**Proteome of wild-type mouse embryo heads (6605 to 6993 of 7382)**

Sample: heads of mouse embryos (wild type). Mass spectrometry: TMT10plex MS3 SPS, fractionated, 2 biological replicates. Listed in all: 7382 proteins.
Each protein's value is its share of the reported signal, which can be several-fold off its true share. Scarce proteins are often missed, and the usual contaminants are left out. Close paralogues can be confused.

6605. Wee1 Wee1-like protein kinase — 11 ppm
6606. Znhit2 Zinc finger HIT domain-containing protein 2 — 11 ppm
6607. Tyk2 Non-receptor tyrosine-protein kinase TYK2 — 11 ppm
6608. Dmac2l ATP synthase subunit s, mitochondrial — 11 ppm
6609. Sh3bp5l SH3 domain-binding protein 5-like — 11 ppm
6610. Usp20 Ubiquitin carboxyl-terminal hydrolase 20 — 11 ppm
6611. Cdkn2aipnl CDKN2AIP N-terminal-like protein — 11 ppm
6612. Cdc42bpg Serine/threonine-protein kinase MRCK gamma — 11 ppm
6613. Clip3 CAP-Gly domain-containing linker protein 3 — 11 ppm
6614. Ap1s2 AP-1 complex subunit sigma-2 — 11 ppm
6615. Akirin2 Akirin-2 — 11 ppm
6616. Dock10 Dedicator of cytokinesis protein 10 — 11 ppm
6617. Erg28 Ergosterol biosynthetic protein 28 homolog — 11 ppm
6618. Cep76 Centrosomal protein of 76 kDa — 11 ppm
6619. Dync2i1 Cytoplasmic dynein 2 intermediate chain 1 — 11 ppm
6620. Smpd1 Sphingomyelin phosphodiesterase — 11 ppm
6621. Fam89b Leucine repeat adapter protein 25 — 11 ppm
6622. Rb1 Retinoblastoma-associated protein — 11 ppm
6623. Pde1c Dual specificity calcium/calmodulin-dependent 3',5'-cyclic nucleotide phosphodiesterase 1C — 11 ppm
6624. Scarf2 Scavenger receptor class F member 2 — 11 ppm
6625. Derl1 Derlin-1 — 11 ppm
6626. Ldb2 LIM domain-binding protein 2 — 11 ppm
6627. Tmem59 Transmembrane protein 59 — 11 ppm
6628. Ehd3 EH domain-containing protein 3 — 11 ppm
6629. Pten Phosphatidylinositol 3,4,5-trisphosphate 3-phosphatase and dual-specificity protein phosphatase PTEN — 11 ppm
6630. Osbpl5 Oxysterol-binding protein-related protein 5 — 11 ppm
6631. Mapda N6-Methyl-AMP deaminase — 11 ppm
6632. Meak7 MTOR-associated protein MEAK7 — 11 ppm
6633. Traf7 E3 ubiquitin-protein ligase TRAF7 — 11 ppm
6634. Dnajb2 DnaJ homolog subfamily B member 2 — 11 ppm
6635. Stk11 Serine/threonine-protein kinase STK11 — 11 ppm
6636. Ube2e2 Ubiquitin-conjugating enzyme E2 E2 — 11 ppm
6637. Chrac1 Chromatin accessibility complex protein 1 — 11 ppm
6638. Map3k3 Mitogen-activated protein kinase kinase kinase 3 — 11 ppm
6639. Rab36 Ras-related protein Rab-36 — 11 ppm
6640. Gabarap Gamma-aminobutyric acid receptor-associated protein — 11 ppm
6641. Rrp36 Ribosomal RNA processing protein 36 homolog — 11 ppm
6642. Cc2d2a Coiled-coil and C2 domain-containing protein 2A — 11 ppm
6643. Otulin Ubiquitin thioesterase otulin — 11 ppm
6644. Hivep1 Zinc finger protein 40 — 11 ppm
6645. Chpf Chondroitin sulfate synthase 2 — 11 ppm
6646. Cdk16 Cyclin-dependent kinase 16 — 11 ppm
6647. Pcdh19 Protocadherin-19 — 11 ppm
6648. Pde3a cGMP-inhibited 3',5'-cyclic phosphodiesterase 3A — 11 ppm
6649. Bmp1 Bone morphogenetic protein 1 — 11 ppm
6650. Reln Reelin — 11 ppm
6651. Itga11 Integrin alpha-11 — 11 ppm
6652. Bltp2 Bridge-like lipid transfer protein family member 2 — 10 ppm
6653. Dync2i2 Cytoplasmic dynein 2 intermediate chain 2 — 10 ppm
6654. Fam83d Protein FAM83D — 10 ppm
6655. Slc35a1 CMP-sialic acid transporter — 10 ppm
6656. Tmlhe Trimethyllysine dioxygenase, mitochondrial — 10 ppm
6657. Szt2 KICSTOR complex protein SZT2 — 10 ppm
6658. Rab11fip5 Rab11 family-interacting protein 5 — 10 ppm
6659. Znf703 Zinc finger protein 703 — 10 ppm
6660. Rcor3 REST corepressor 3 — 10 ppm
6661. Camkmt Calmodulin-lysine N-methyltransferase — 10 ppm
6662. Uprt Uracil phosphoribosyltransferase homolog — 10 ppm
6663. Dusp7 Dual specificity protein phosphatase 7 — 10 ppm
6664. Clk4 Dual specificity protein kinase CLK4 — 10 ppm
6665. Ttc8 Tetratricopeptide repeat protein 8 — 10 ppm
6666. Id1 DNA-binding protein inhibitor ID-1 — 10 ppm
6667. Parp12 Protein mono-ADP-ribosyltransferase PARP12 — 10 ppm
6668. Reep4 Receptor expression-enhancing protein 4 — 10 ppm
6669. Garem2 GRB2-associated and regulator of MAPK protein 2 — 10 ppm
6670. Firrm FIGNL1-interacting regulator of recombination and mitosis — 10 ppm
6671. Tmbim6 Bax inhibitor 1 — 10 ppm
6672. Adcyap1r1 Pituitary adenylate cyclase-activating polypeptide type I receptor — 10 ppm
6673. Lins1 Protein Lines homolog 1 — 10 ppm
6674. Setd1b Histone-lysine N-methyltransferase SETD1B — 10 ppm
6675. Ndor1 NADPH-dependent diflavin oxidoreductase 1 — 10 ppm
6676. Rab27a Ras-related protein Rab-27A — 10 ppm
6677. Ring1 E3 ubiquitin-protein ligase RING1 — 10 ppm
6678. Pphln1 Periphilin-1 — 10 ppm
6679. Frmd8 FERM domain-containing protein 8 — 10 ppm
6680. Nbr1 Next to BRCA1 gene 1 protein — 10 ppm
6681. Uqcc2 Ubiquinol-cytochrome c reductase complex assembly factor 2 — 10 ppm
6682. Ppm1d Protein phosphatase 1D — 10 ppm
6683. Tceal8 Transcription elongation factor A protein-like 8 — 10 ppm
6684. Fam110b Protein FAM110B — 10 ppm
6685. Lcorl Ligand-dependent nuclear receptor corepressor-like protein — 10 ppm
6686. Slc25a14 Brain mitochondrial carrier protein 1 — 10 ppm
6687. Ehhadh Peroxisomal bifunctional enzyme — 10 ppm
6688. Celf3 CUGBP Elav-like family member 3 — 10 ppm
6689. Usp42 Ubiquitin carboxyl-terminal hydrolase 42 — 10 ppm
6690. Miga1 Mitoguardin 1 — 10 ppm
6691. Tmem126b Complex I assembly factor TMEM126B, mitochondrial — 10 ppm
6692. Crb2 Protein crumbs homolog 2 — 10 ppm
6693. Mertk Tyrosine-protein kinase Mer — 10 ppm
6694. Q8WUR0 Protein C19orf12 homolog — 10 ppm
6695. Atp2a3 Sarcoplasmic/endoplasmic reticulum calcium ATPase 3 — 10 ppm
6696. Eif4ebp1 Eukaryotic translation initiation factor 4E-binding protein 1 — 9.9 ppm
6697. Mtmr14 Phosphatidylinositol-3,5-bisphosphate 3-phosphatase MTMR14 — 9.9 ppm
6698. Ass1 Argininosuccinate synthase — 9.9 ppm
6699. Ccdc90b Coiled-coil domain-containing protein 90B, mitochondrial — 9.9 ppm
6700. Bin3 Bridging integrator 3 — 9.9 ppm
6701. Qpctl Glutaminyl-peptide cyclotransferase-like protein — 9.9 ppm
6702. Arl13b ADP-ribosylation factor-like protein 13B — 9.9 ppm
6703. Zbtb11 Zinc finger and BTB domain-containing protein 11 — 9.8 ppm
6704. Pparg Peroxisome proliferator-activated receptor gamma — 9.8 ppm
6705. Dennd1a DENN domain-containing protein 1A — 9.8 ppm
6706. Cmpk2 UMP-CMP kinase 2, mitochondrial — 9.8 ppm
6707. Cyth3 Cytohesin-3 — 9.8 ppm
6708. Slc12a4 Solute carrier family 12 member 4 — 9.8 ppm
6709. Hspa1l Heat shock 70 kDa protein 1-like — 9.8 ppm
6710. Mtfmt Methionyl-tRNA formyltransferase, mitochondrial — 9.8 ppm
6711. Cntnap2 Contactin-associated protein-like 2 — 9.8 ppm
6712. Ttc39c Tetratricopeptide repeat protein 39C — 9.8 ppm
6713. Fbxo7 F-box only protein 7 — 9.8 ppm
6714. Vars2 Valine--tRNA ligase, mitochondrial — 9.8 ppm
6715. Foxc1 Forkhead box protein C1 — 9.8 ppm
6716. Ift20 Intraflagellar transport protein 20 homolog — 9.8 ppm
6717. Bloc1s2 Biogenesis of lysosome-related organelles complex 1 subunit 2 — 9.8 ppm
6718. Frmd4b FERM domain-containing protein 4B — 9.8 ppm
6719. Znrf1 E3 ubiquitin-protein ligase ZNRF1 — 9.7 ppm
6720. Hecw1 E3 ubiquitin-protein ligase HECW1 — 9.7 ppm
6721. Prkcq Protein kinase C theta type — 9.7 ppm
6722. Tbx2 T-box transcription factor TBX2 — 9.7 ppm
6723. Rtn2 Reticulon-2 — 9.7 ppm
6724. Zdhhc21 Palmitoyltransferase ZDHHC21 — 9.7 ppm
6725. Mblac2 Acyl-coenzyme A thioesterase MBLAC2 — 9.7 ppm
6726. Agpat1 1-acyl-sn-glycerol-3-phosphate acyltransferase alpha — 9.7 ppm
6727. Trit1 tRNA dimethylallyltransferase — 9.7 ppm
6728. Mindy3 Ubiquitin carboxyl-terminal hydrolase MINDY-3 — 9.7 ppm
6729. Ddx25 ATP-dependent RNA helicase DDX25 — 9.6 ppm
6730. Zmat5 Zinc finger matrin-type protein 5 — 9.6 ppm
6731. Prkaa2 5'-AMP-activated protein kinase catalytic subunit alpha-2 — 9.6 ppm
6732. Paat ATPase PAAT — 9.6 ppm
6733. Timm29 Mitochondrial import inner membrane translocase subunit Tim29 — 9.6 ppm
6734. Srp19 Signal recognition particle 19 kDa protein — 9.6 ppm
6735. Znf451 E3 SUMO-protein ligase ZNF451 — 9.5 ppm
6736. Tmem100 Transmembrane protein 100 — 9.5 ppm
6737. Sdf2l1 Stromal cell-derived factor 2-like protein 1 — 9.5 ppm
6738. Spock2 Testican-2 — 9.5 ppm
6739. Dtnb Dystrobrevin beta — 9.5 ppm
6740. Cep83 Centrosomal protein of 83 kDa — 9.4 ppm
6741. Cxcl12 Stromal cell-derived factor 1 — 9.4 ppm
6742. Hgsnat Heparan-alpha-glucosaminide N-acetyltransferase — 9.4 ppm
6743. Rem2 GTP-binding protein REM 2 — 9.4 ppm
6744. Q8VCE4 Uncharacterized protein C9orf40 homolog — 9.4 ppm
6745. Dock3 Dedicator of cytokinesis protein 3 — 9.4 ppm
6746. Sephs2 Selenide, water dikinase 2 — 9.4 ppm
6747. Ift25 Intraflagellar transport protein 25 homolog — 9.3 ppm
6748. Lhx5 LIM/homeobox protein Lhx5 — 9.3 ppm
6749. Ppp1r14c Protein phosphatase 1 regulatory subunit 14C — 9.3 ppm
6750. Bri3bp BRI3-binding protein — 9.3 ppm
6751. Mrpl30 Large ribosomal subunit protein uL30m — 9.3 ppm
6752. Endog Endonuclease G, mitochondrial — 9.3 ppm
6753. Celsr1 Cadherin EGF LAG seven-pass G-type receptor 1 — 9.3 ppm
6754. Tenm2 Teneurin-2 — 9.2 ppm
6755. Ogfod2 2-oxoglutarate and iron-dependent oxygenase domain-containing protein 2 — 9.2 ppm
6756. Ten1 CST complex subunit TEN1 — 9.2 ppm
6757. Tbc1d7 TBC1 domain family member 7 — 9.2 ppm
6758. Snrk SNF-related serine/threonine-protein kinase — 9.2 ppm
6759. Top3a DNA topoisomerase 3-alpha — 9.2 ppm
6760. Sema4b Semaphorin-4B — 9.2 ppm
6761. COA4 Cytochrome c oxidase assembly factor 4 homolog, mitochondrial — 9.2 ppm
6762. Fmc1 Protein FMC1 homolog — 9.2 ppm
6763. Kirrel1 Kin of IRRE-like protein 1 — 9.2 ppm
6764. Lsm11 U7 snRNA-associated Sm-like protein LSm11 — 9.2 ppm
6765. Tmem132e Transmembrane protein 132E — 9.1 ppm
6766. Wipf2 WAS/WASL-interacting protein family member 2 — 9.1 ppm
6767. Plek Pleckstrin — 9.1 ppm
6768. C9orf72 Guanine nucleotide exchange factor C9orf72 homolog — 9.1 ppm
6769. Endod1 Endonuclease domain-containing 1 protein — 9.1 ppm
6770. Cmtr2 Cap-specific mRNA (nucleoside-2'-O-)-methyltransferase 2 — 9.1 ppm
6771. Cep85 Centrosomal protein of 85 kDa — 9.1 ppm
6772. P01670 Ig kappa chain V-III region PC 6684 — 9 ppm
6773. Iglon5 IgLON family member 5 — 9 ppm
6774. Pde3b cGMP-inhibited 3',5'-cyclic phosphodiesterase 3B — 9 ppm
6775. Megf9 Multiple epidermal growth factor-like domains protein 9 — 9 ppm
6776. Lhx2 LIM/homeobox protein Lhx2 — 9 ppm
6777. D3Ertd751e UPF0462 protein C4orf33 homolog — 9 ppm
6778. Rfx5 DNA-binding protein Rfx5 — 8.9 ppm
6779. Scamp2 Secretory carrier-associated membrane protein 2 — 8.9 ppm
6780. Nos3 Nitric oxide synthase 3 — 8.9 ppm
6781. Rps6kc1 Ribosomal protein S6 kinase delta-1 — 8.9 ppm
6782. Tlcd3a TLC domain-containing protein 3A — 8.9 ppm
6783. Lcor Ligand-dependent corepressor — 8.9 ppm
6784. U2af1l4 Splicing factor U2AF 26 kDa subunit — 8.9 ppm
6785. Mon1a Vacuolar fusion protein MON1 homolog A — 8.9 ppm
6786. Abcb8 Mitochondrial potassium channel ATP-binding subunit — 8.9 ppm
6787. Rtn4ip1 NAD(P)H oxidoreductase RTN4IP1, mitochondrial — 8.9 ppm
6788. Pex6 Peroxisomal ATPase PEX6 — 8.9 ppm
6789. Slc25a23 Mitochondrial adenyl nucleotide antiporter SLC25A23 — 8.9 ppm
6790. Itga3 Integrin alpha-3 — 8.9 ppm
6791. Amdhd2 N-acetylglucosamine-6-phosphate deacetylase — 8.9 ppm
6792. Slc12a9 Solute carrier family 12 member 9 — 8.9 ppm
6793. Nol3 Nucleolar protein 3 — 8.9 ppm
6794. Nfatc3 Nuclear factor of activated T-cells, cytoplasmic 3 — 8.9 ppm
6795. Rmdn2 Regulator of microtubule dynamics protein 2 — 8.8 ppm
6796. Sema7a Semaphorin-7A — 8.8 ppm
6797. Eya2 Protein phosphatase EYA2 — 8.8 ppm
6798. Pcbd1 Pterin-4-alpha-carbinolamine dehydratase — 8.8 ppm
6799. Znf12 Zinc finger protein 12 — 8.8 ppm
6800. Desi1 Desumoylating isopeptidase 1 — 8.8 ppm
6801. Necab2 N-terminal EF-hand calcium-binding protein 2 — 8.8 ppm
6802. Bfar Bifunctional apoptosis regulator — 8.7 ppm
6803. B4galt4 Beta-1,4-galactosyltransferase 4 — 8.7 ppm
6804. Stox2 Storkhead-box protein 2 — 8.7 ppm
6805. Cul9 Cullin-9 — 8.7 ppm
6806. Trappc14 Trafficking protein particle complex subunit 14 — 8.7 ppm
6807. Lef1 Lymphoid enhancer-binding factor 1 — 8.7 ppm
6808. Cryl1 Lambda-crystallin homolog — 8.7 ppm
6809. Iqce IQ domain-containing protein E — 8.7 ppm
6810. C2cd2 C2 domain-containing protein 2 — 8.7 ppm
6811. Cfap298 Cilia- and flagella-associated protein 298 — 8.7 ppm
6812. Ap1m2 AP-1 complex subunit mu-2 — 8.7 ppm
6813. Slx4 Structure-specific endonuclease subunit SLX4 — 8.6 ppm
6814. Znf280c Zinc finger protein 280C — 8.6 ppm
6815. Cyth1 Cytohesin-1 — 8.6 ppm
6816. Hs6st1 Heparan-sulfate 6-O-sulfotransferase 1 — 8.6 ppm
6817. Sipa1l3 Signal-induced proliferation-associated 1-like protein 3 — 8.6 ppm
6818. Snapin SNARE-associated protein Snapin — 8.6 ppm
6819. Znf865 Zinc finger protein 865 — 8.6 ppm
6820. Dhdds Dehydrodolichyl diphosphate synthase complex subunit Dhdds — 8.6 ppm
6821. Shank3 SH3 and multiple ankyrin repeat domains protein 3 — 8.5 ppm
6822. Lpar1 Lysophosphatidic acid receptor 1 — 8.5 ppm
6823. Ube2q2 Ubiquitin-conjugating enzyme E2 Q2 — 8.5 ppm
6824. Adprm Manganese-dependent ADP-ribose/CDP-alcohol diphosphatase — 8.5 ppm
6825. Fam222b Protein FAM222B — 8.5 ppm
6826. Eya1 Protein phosphatase EYA1 — 8.4 ppm
6827. Sat2 Thialysine N-epsilon-acetyltransferase — 8.4 ppm
6828. P4ha3 Prolyl 4-hydroxylase subunit alpha-3 — 8.4 ppm
6829. Wrap73 WD repeat-containing protein WRAP73 — 8.4 ppm
6830. Ddx28 Probable ATP-dependent RNA helicase DDX28 — 8.4 ppm
6831. Fam241b Protein FAM241B — 8.4 ppm
6832. Vps9d1 VPS9 domain-containing protein 1 — 8.4 ppm
6833. Aktip AKT-interacting protein — 8.4 ppm
6834. S100a16 Protein S100-A16 — 8.4 ppm
6835. Uxs1 UDP-glucuronic acid decarboxylase 1 — 8.4 ppm
6836. Bbs5 BBSome complex member BBS5 — 8.3 ppm
6837. Dusp6 Dual specificity protein phosphatase 6 — 8.3 ppm
6838. Rbms3 RNA-binding motif, single-stranded-interacting protein 3 — 8.3 ppm
6839. Abhd11 sn-1-specific diacylglycerol lipase ABHD11 — 8.3 ppm
6840. Chchd5 Coiled-coil-helix-coiled-coil-helix domain-containing protein 5 — 8.3 ppm
6841. Phf24 PHD finger protein 24 — 8.3 ppm
6842. Uqcc1 Ubiquinol-cytochrome c reductase complex assembly factor 1 — 8.3 ppm
6843. Lama1 Laminin subunit alpha-1 — 8.2 ppm
6844. Apoc2 Apolipoprotein C-II — 8.2 ppm
6845. Cdc7 Cell division cycle 7-related protein kinase — 8.2 ppm
6846. Selenot Thioredoxin reductase-like selenoprotein T — 8.2 ppm
6847. Degs1 Sphingolipid delta(4)-desaturase DES1 — 8.2 ppm
6848. Mtrfr Mitochondrial translation release factor in rescue — 8.2 ppm
6849. Dpm3 Dolichol-phosphate mannosyltransferase subunit 3 — 8.1 ppm
6850. Phox2b Paired mesoderm homeobox protein 2B — 8.1 ppm
6851. Ube2t Ubiquitin-conjugating enzyme E2 T — 8.1 ppm
6852. Pag1 Phosphoprotein associated with glycosphingolipid-enriched microdomains 1 — 8.1 ppm
6853. Jam2 Junctional adhesion molecule B — 8.1 ppm
6854. Hmces Abasic site processing protein HMCES — 8.1 ppm
6855. Stard4 StAR-related lipid transfer protein 4 — 8.1 ppm
6856. Adgrv1 Adhesion G-protein coupled receptor V1 — 8 ppm
6857. Lmf1 Lipase maturation factor 1 — 8 ppm
6858. Baz2a Bromodomain adjacent to zinc finger domain protein 2A — 8 ppm
6859. Tmem106b Transmembrane protein 106B — 8 ppm
6860. Bmi1 Polycomb complex protein BMI-1 — 8 ppm
6861. Q8VE95 UPF0598 protein C8orf82 homolog — 8 ppm
6862. Gmcl1 Germ cell-less protein-like 1 — 8 ppm
6863. Wasf3 Actin-binding protein WASF3 — 8 ppm
6864. Htra1 Serine protease HTRA1 — 8 ppm
6865. Inpp5k Inositol polyphosphate 5-phosphatase K — 8 ppm
6866. Zmynd19 Zinc finger MYND domain-containing protein 19 — 8 ppm
6867. Rundc3b RUN domain-containing protein 3B — 7.9 ppm
6868. Arap3 Arf-GAP with Rho-GAP domain, ANK repeat and PH domain-containing protein 3 — 7.9 ppm
6869. Cryba4 Beta-crystallin A4 — 7.9 ppm
6870. Pcdh8 Protocadherin-8 — 7.9 ppm
6871. Prkd2 Serine/threonine-protein kinase D2 — 7.9 ppm
6872. Rab15 Ras-related protein Rab-15 — 7.9 ppm
6873. Pyurf Protein preY, mitochondrial — 7.8 ppm
6874. Cyp39a1 24-hydroxycholesterol 7-alpha-hydroxylase — 7.8 ppm
6875. Flywch1 FLYWCH-type zinc finger-containing protein 1 — 7.8 ppm
6876. Timm17a Mitochondrial import inner membrane translocase subunit Tim17-A — 7.8 ppm
6877. B9d1 B9 domain-containing protein 1 — 7.8 ppm
6878. Phka2 Phosphorylase b kinase regulatory subunit alpha, liver isoform — 7.8 ppm
6879. Tox Thymocyte selection-associated high mobility group box protein TOX — 7.8 ppm
6880. Tex2 Testis-expressed protein 2 — 7.8 ppm
6881. Rsl24d1 Probable ribosome biogenesis protein RLP24 — 7.8 ppm
6882. Ccdc77 Coiled-coil domain-containing protein 77 — 7.8 ppm
6883. Pus3 tRNA pseudouridine(38/39) synthase — 7.8 ppm
6884. Ctsc Dipeptidyl peptidase 1 — 7.8 ppm
6885. Znf354c Zinc finger protein 354C — 7.7 ppm
6886. Rpf1 Ribosome production factor 1 — 7.7 ppm
6887. Ppp2cb Serine/threonine-protein phosphatase 2A catalytic subunit beta isoform — 7.7 ppm
6888. Fiz1 Flt3-interacting zinc finger protein 1 — 7.7 ppm
6889. Znf652 Zinc finger protein 652 — 7.7 ppm
6890. Sez6l2 Seizure 6-like protein 2 — 7.7 ppm
6891. Mast2 Microtubule-associated serine/threonine-protein kinase 2 — 7.7 ppm
6892. Ndufaf5 Arginine-hydroxylase NDUFAF5, mitochondrial — 7.7 ppm
6893. Jund Transcription factor JunD — 7.7 ppm
6894. Mterf4 Transcription termination factor 4, mitochondrial — 7.7 ppm
6895. Pcdh18 Protocadherin 18 — 7.7 ppm
6896. Adgrb3 Adhesion G protein-coupled receptor B3 — 7.7 ppm
6897. Lzts1 Leucine zipper putative tumor suppressor 1 — 7.6 ppm
6898. Abitram Protein Abitram — 7.6 ppm
6899. Malt1 Mucosa-associated lymphoid tissue lymphoma translocation protein 1 homolog — 7.6 ppm
6900. Foxred2 FAD-dependent oxidoreductase domain-containing protein 2 — 7.6 ppm
6901. Capn7 Calpain-7 — 7.6 ppm
6902. Pomt2 Protein O-mannosyl-transferase 2 — 7.6 ppm
6903. Ttpal Alpha-tocopherol transfer protein-like — 7.6 ppm
6904. Mrps21 Small ribosomal subunit protein bS21m — 7.6 ppm
6905. Zfpm2 Zinc finger protein ZFPM2 — 7.6 ppm
6906. Abtb2 Ankyrin repeat and BTB/POZ domain-containing protein 2 — 7.5 ppm
6907. Maf1 Repressor of RNA polymerase III transcription MAF1 homolog — 7.5 ppm
6908. Foxg1 Forkhead box protein G1 — 7.5 ppm
6909. Ypel5 Protein yippee-like 5 — 7.5 ppm
6910. Banp Protein BANP — 7.5 ppm
6911. Jarid2 Protein Jumonji — 7.5 ppm
6912. Pdk1 [Pyruvate dehydrogenase (acetyl-transferring)] kinase isozyme 1, mitochondrial — 7.5 ppm
6913. Cdr2 Cerebellar degeneration-related protein 2 — 7.4 ppm
6914. Fbxl15 F-box/LRR-repeat protein 15 — 7.4 ppm
6915. Pex10 Peroxisome biogenesis factor 10 — 7.4 ppm
6916. Arhgef5 Rho guanine nucleotide exchange factor 5 — 7.4 ppm
6917. Cdh4 Cadherin-4 — 7.4 ppm
6918. Derl2 Derlin-2 — 7.4 ppm
6919. Mnt Max-binding protein MNT — 7.4 ppm
6920. Daam2 Disheveled-associated activator of morphogenesis 2 — 7.4 ppm
6921. Guf1 Translation factor Guf1, mitochondrial — 7.4 ppm
6922. Pzp Pregnancy zone protein — 7.3 ppm
6923. Rela Transcription factor p65 — 7.3 ppm
6924. Tmod1 Tropomodulin-1 — 7.3 ppm
6925. Znf250 Zinc finger protein 250 — 7.3 ppm
6926. Zic1 Zinc finger protein ZIC 1 — 7.3 ppm
6927. Adat3 Probable inactive tRNA-specific adenosine deaminase-like protein 3 — 7.3 ppm
6928. Birc5 Baculoviral IAP repeat-containing protein 5 — 7.3 ppm
6929. Ing4 Inhibitor of growth protein 4 — 7.3 ppm
6930. Septin4 Septin-4 — 7.3 ppm
6931. Cdca7l Cell division cycle-associated 7-like protein — 7.3 ppm
6932. Itsn2 Intersectin-2 — 7.3 ppm
6933. Sh2b2 SH2B adapter protein 2 — 7.2 ppm
6934. Fzd3 Frizzled-3 — 7.2 ppm
6935. Abcc1 Multidrug resistance-associated protein 1 — 7.2 ppm
6936. Ajuba LIM domain-containing protein ajuba — 7.2 ppm
6937. Tmsb4x Thymosin beta-4 — 7.2 ppm
6938. Arx Homeobox protein ARX — 7.2 ppm
6939. Dmrta2 Doublesex- and mab-3-related transcription factor A2 — 7.2 ppm
6940. Tsc22d4 TSC22 domain family protein 4 — 7.2 ppm
6941. Tpbg Trophoblast glycoprotein — 7.2 ppm
6942. Slc4a8 Electroneutral sodium bicarbonate exchanger 1 — 7.2 ppm
6943. Rad1 Cell cycle checkpoint protein RAD1 — 7.2 ppm
6944. Azi2 5-azacytidine-induced protein 2 — 7.2 ppm
6945. Map3k13 Mitogen-activated protein kinase kinase kinase 13 — 7.2 ppm
6946. Cradd Death domain-containing protein CRADD — 7.2 ppm
6947. Casp9 Caspase-9 — 7.2 ppm
6948. Stfa3 Stefin-3 — 7.2 ppm
6949. Utp23 rRNA-processing protein UTP23 homolog — 7.2 ppm
6950. Hus1 Checkpoint protein HUS1 — 7.2 ppm
6951. Npr2 Atrial natriuretic peptide receptor 2 — 7.1 ppm
6952. Ttbk1 Tau-tubulin kinase 1 — 7.1 ppm
6953. Raver2 Ribonucleoprotein PTB-binding 2 — 7.1 ppm
6954. Ccdc28b Coiled-coil domain-containing protein 28B — 7.1 ppm
6955. Lpin1 Phosphatidate phosphatase LPIN1 — 7.1 ppm
6956. Kansl1 KAT8 regulatory NSL complex subunit 1 — 7.1 ppm
6957. Phf12 PHD finger protein 12 — 7.1 ppm
6958. Knl1 Outer kinetochore KNL1 complex subunit KNL1 — 7.1 ppm
6959. Rlbp1 Retinaldehyde-binding protein 1 — 7.1 ppm
6960. Stx2 Syntaxin-2 — 7 ppm
6961. Alkbh4 Alpha-ketoglutarate-dependent dioxygenase alkB homolog 4 — 7 ppm
6962. Cers4 Ceramide synthase 4 — 7 ppm
6963. Flcn Folliculin — 7 ppm
6964. Eno2 Gamma-enolase — 7 ppm
6965. Trim9 E3 ubiquitin-protein ligase TRIM9 — 7 ppm
6966. Rwdd2b RWD domain-containing protein 2B — 7 ppm
6967. Syngap1 Ras/Rap GTPase-activating protein SynGAP — 7 ppm
6968. Znf593 Zinc finger protein 593 — 6.9 ppm
6969. Ssbp2 Single-stranded DNA-binding protein 2 — 6.9 ppm
6970. Ankrd54 Ankyrin repeat domain-containing protein 54 — 6.9 ppm
6971. Pon3 Serum paraoxonase/lactonase 3 — 6.9 ppm
6972. Cox11 Cytochrome c oxidase assembly protein COX11, mitochondrial — 6.9 ppm
6973. Sac3d1 SAC3 domain-containing protein 1 — 6.9 ppm
6974. Eif5a2 Eukaryotic translation initiation factor 5A-2 — 6.9 ppm
6975. Fxyd6 FXYD domain-containing ion transport regulator 6 — 6.8 ppm
6976. Capn15 Calpain-15 — 6.8 ppm
6977. Polr3gl DNA-directed RNA polymerase III subunit RPC7-like — 6.8 ppm
6978. Stard3 StAR-related lipid transfer protein 3 — 6.8 ppm
6979. Sft2d3 Vesicle transport protein SFT2C — 6.8 ppm
6980. Nol12 Nucleolar protein 12 — 6.8 ppm
6981. Chrna4 Neuronal acetylcholine receptor subunit alpha-4 — 6.8 ppm
6982. Ppp2r3c Serine/threonine-protein phosphatase 2A regulatory subunit B'' subunit gamma — 6.7 ppm
6983. Ppp1r17 Protein phosphatase 1 regulatory subunit 17 — 6.7 ppm
6984. Stxbp5 Syntaxin-binding protein 5 — 6.7 ppm
6985. Dnase2 Deoxyribonuclease-2-alpha — 6.7 ppm
6986. Pcnx3 Pecanex-like protein 3 — 6.7 ppm
6987. Tcf7l2 Transcription factor 7-like 2 — 6.7 ppm
6988. Mab21l1 Putative nucleotidyltransferase MAB21L1 — 6.7 ppm
6989. Mapk11 Mitogen-activated protein kinase 11 — 6.6 ppm
6990. Pde4d 3',5'-cyclic-AMP phosphodiesterase 4D — 6.6 ppm
6991. Ttc19 Tetratricopeptide repeat protein 19, mitochondrial — 6.6 ppm
6992. Grin1 Glutamate receptor ionotropic, NMDA 1 — 6.6 ppm
6993. Noa1 Nitric oxide-associated protein 1 — 6.6 ppm